## PF3D7_0922800, Uncharacterized protein, Plasmodium falciparum

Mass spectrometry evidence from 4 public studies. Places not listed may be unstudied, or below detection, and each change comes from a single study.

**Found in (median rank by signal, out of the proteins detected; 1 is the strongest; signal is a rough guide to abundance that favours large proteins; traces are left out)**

* gametocytes [#1900 of 4300 (1 study)]
* asexual blood stage (Plasmodium falciparum with Homo sapiens) [#2300 of 5900 (1 study)]
* cultured cells [#2000 of 3800 (2 studies, 1500 to 2400)]

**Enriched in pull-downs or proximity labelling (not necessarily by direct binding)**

* streptavidin pull-downs from schizont-stage Plasmodium falciparum NF54 parasites cultured in human erythrocytes | PfSAMS-GFP-BirA pull-down vs wild-type NF54 control pull-down | quantified only in PfSAMS BioID (n=3)